**PF3D7_1007800 Uncharacterized protein in Plasmodium falciparum [Q8IJW5]**

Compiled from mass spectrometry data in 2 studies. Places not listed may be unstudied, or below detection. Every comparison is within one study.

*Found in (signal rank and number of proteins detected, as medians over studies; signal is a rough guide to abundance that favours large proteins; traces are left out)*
  cultured cells | no. 1600 of 4100 (1 study)
  stage V gametocytes | no. 1300 of 2300 (1 study)
  gametocytes | no. 2200 of 4300 (1 study)

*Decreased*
  Plasmodium falciparum gametocytes in cultured human red blood cells; GD1 knockout vs wild type, day 3: 1.6-fold (n=5)
  Plasmodium falciparum gametocytes in cultured human red blood cells; GD1 knockout vs wild type, day 5: 1.8-fold (n=5)